# Dsc2 – Desmocollin-2, Mus musculus

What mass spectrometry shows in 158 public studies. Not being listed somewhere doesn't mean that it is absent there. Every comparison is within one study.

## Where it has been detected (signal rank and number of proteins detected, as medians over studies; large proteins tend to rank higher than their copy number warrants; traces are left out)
intestinal villus — rank 16 of 1000 (1 study)
saliva — rank 200 of 2700 (1 study)
colon epithelium (Mus musculus with Citrobacter rodentium) — rank 370 of 6300 (1 study)
urine — rank 140 of 600 (6 studies, 88 to 260)
feces (microbial community with Mus musculus) — rank 210 of 750 (1 study)
feces (Mus musculus with microbial community) — rank 120 of 170 (1 study)
cortical thymic epithelial cells — rank 540 of 2900 (1 study)
amniotic fluid — rank 230 of 530 (1 study)
tear fluid — rank 370 of 1300 (2 studies, 340 to 390)
colon epithelial cells — rank 800 of 5800 (4 studies, 540 to 1000)
cornea — rank 340 of 1000 (2 studies, 150 to 520)
intestinal epithelial cells — rank 1000 of 7300 (1 study)
fetal liver HSPCs — rank 780 of 3800 (1 study)
cardiomyocytes — rank 980 of 5800 (2 studies, 630 to 1300)
small intestine epithelium — rank 880 of 4200 (2 studies, 830 to 930)
large intestine — rank 1300 of 7300 (1 study)
gastric epithelial cells — rank 1000 of 4400 (1 study)
heart infarct border zone — rank 850 of 2900 (1 study)
jejunum — rank 1200 of 5400 (3 studies, 510 to 1600)
intestine — rank 1300 of 6000 (4 studies, 1000 to 1600)
small intestine — rank 1300 of 6000 (2 studies, 980 to 1700)
cecum — rank 1200 of 4200 (1 study)
submandibular gland — rank 1200 of 3900 (1 study)
ileum — rank 1500 of 6100 (1 study)
blood plasma — rank 640 of 1100 (3 studies, 620 to 1300)
left ventricle — rank 1400 of 4700 (6 studies, 1000 to 2500)
colon (Mus musculus with Citrobacter rodentium) — rank 1400 of 4700 (1 study)
proximal colon — rank 1600 of 5900 (1 study)
intestinal crypts — rank 1300 of 3800 (2 studies, 770 to 1800)
intestinal crypt (Paneth cell-enriched) — rank 680 of 1000 (1 study)
distal colon — rank 1700 of 6000 (1 study)
sublingual gland — rank 1400 of 3900 (1 study)
heart — rank 1500 of 4400 (23 studies, middle half 1200 to 1800)
intestinal organoids — rank 1600 of 4600 (3 studies, 1100 to 3100)
left atrium — rank 1700 of 5300 (2 studies, 1400 to 2000)
right ventricle — rank 1700 of 4800 (4 studies, 970 to 2100)
colon — rank 1500 of 3900 (9 studies, middle half 1400 to 1800)
stomach — rank 2300 of 7700 (3 studies, 1600 to 2300)
right atrium — rank 2000 of 5500 (2 studies, 1600 to 2300)
skin — rank 2000 of 5400 (2 studies, 940 to 3000)
colonic mucus — rank 1100 of 1500 (1 study)
paw skin — rank 2300 of 6900 (2 studies, 1300 to 3200)
nucleus pulposus — rank 1900 of 4300 (1 study)
thymus — rank 3000 of 7900 (2 studies, 2600 to 3400)
heart left ventricle — rank 2300 of 4600 (4 studies, 500 to 3100)
pancreatic cancer organoids — rank 2500 of 5100 (1 study)
mIMCD-3 cells — rank 2600 of 5100 (2 studies, 2100 to 3100)
liver — rank 2700 of 5400 (52 studies, middle half 2100 to 3100)
Paneth cells (Mus musculus with Salmonella enterica) — rank 2500 of 4600 (1 study)
Paneth cells — rank 2500 of 4600 (1 study)
hepatocytes — rank 3400 of 6600 (3 studies, 1500 to 3600)
cardiac outflow tract — rank 3800 of 6200 (1 study)
pancreatic islets — rank 4500 of 8500 (2 studies, 3400 to 5700)
pancreas — rank 4300 of 7400 (2 studies, 3700 to 4800)
subcutaneous white adipose tissue — rank 3900 of 6100 (1 study)
spleen — rank 4600 of 8100 (2 studies, 4100 to 5000)
LM3 cells — rank 3900 of 5800 (1 study)
posterior presomitic mesoderm — rank 4600 of 7800 (1 study)
anterior presomitic mesoderm — rank 5200 of 7800 (1 study)
hepatoma cells — rank 5700 of 8600 (1 study)

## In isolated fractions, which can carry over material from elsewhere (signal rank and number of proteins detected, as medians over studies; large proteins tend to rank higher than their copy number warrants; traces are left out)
primary hepatocytes, culture medium — rank 540 of 2900 (1 study)
reprogrammed hepatocytes, culture medium — rank 480 of 1700 (1 study)

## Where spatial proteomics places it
plasma membrane — liver

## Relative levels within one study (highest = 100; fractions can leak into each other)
left atrium 100, right atrium 72, right ventricle 40, left ventricle 23
intestinal villus 100, intestinal crypt (Paneth cell-enriched) 3
liver 100, kidney 24, brain 21
large intestine 100, small intestine 77, stomach 69, heart 48, down to liver 30
paw skin 100
fractions of 4T1 cells: motile vesicles 100, large extracellular vesicles 20, 2800 g pellet 19, small extracellular vesicles 15, down to blebbisomes 11

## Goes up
amniotic fluid of mouse fetuses; day 15 vs day 13: 1.8× (n=3)
EpCAM+ colonic epithelial cells sorted from distal colon of C57BL/6 mice; wild-type C. rodentium-attached cells (6 dpi) vs uninfected: 1.4× (n=3)
EpCAM+ colonic epithelial cells sorted from distal colon of C57BL/6 mice; CRM12 C. rodentium-attached cells (6 dpi) vs uninfected: 1.4× (n=3)

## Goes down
left ventricle of young adult female C57BL/6JArc mice; polypharmacy vs control, young females: 1.8× (n=5)
left ventricle of old female C57BL/6JArc mice; polypharmacy vs control, old females: 1.5× (n=5)
left ventricle of old male C57BL/6JArc mice; polypharmacy vs control, old males: 1.9× (n=7)
mitochondria isolated from liver of adult C3H/HeJ mice; DEN-induced tumor vs saline-treated liver: 3.4× (n=8)
mitochondria isolated from liver of adult C3H/HeJ mice; DEN-induced tumor vs nontumor tissue of DEN-treated mice: 2.4× (n=9)
primary hepatocytes isolated from liver of adult male C57BL/6NTac mice and 2D-cultured vs liver of adult male C57BL/6NTac mice; 24 h 2D culture of primary hepatocytes vs whole liver: 5.6× (n=8)
right ventricle of mice; Pkp2 conditional knockout vs control: 1.9× (n=5)
back skin of adult mice; cligosiban vs vehicle gel, both with imiquimod: 2.2× (n=6)
back skin of adult mice; anti-IL-17RA antibody vs vehicle gel, both with imiquimod: 1.8× (n=6)
tears of adult female mice; corneal abrasion (18 h) vs basal, in Pax6+/+ mice: 1.6× (n=5)

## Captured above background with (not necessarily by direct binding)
anti-BMAL1, anti-CLOCK and control IgG chromatin pull-downs from crosslinked nuclear extracts of liver of adult C57BL/6N mice; BMAL1 pull-down vs control IgG: 10× (n=4)

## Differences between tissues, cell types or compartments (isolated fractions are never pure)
extracellular vesicles from mouse 4T1 breast cancer cells; MoVes vs small EVs: 5.7× higher (n=3)
extracellular vesicles from mouse 4T1 breast cancer cells; MoVes vs large EVs: 3.2× higher (n=3)
Mus musculus; cTECs vs mTECs: 1.5× higher (n=3)
laser-capture microdissected regions of mouse small intestine; crypt region (Paneth cell-enriched) vs villi: 31× lower (n=3)
Mus musculus nuclear extract; kidney vs liver, ZT4: quantified only in Liver ZT4 (n=3)
Mus musculus nuclear extract; kidney vs liver, ZT10: quantified only in Liver ZT10 (n=3)
heart tissue of mice; left atrium vs left ventricle: 3.7× higher (n=3)
Mus musculus; liver vs brain: 4.6× higher (n=2)
Mus musculus nuclear extract; lung vs liver, ZT7: quantified only in Liver ZT7 (n=3)
heart tissue of mice; right atrium vs right ventricle: 1.8× higher (n=3)
Mus musculus; epithelial cell-enriched fraction vs whole jejunum tissue: 1.6× higher (n=9)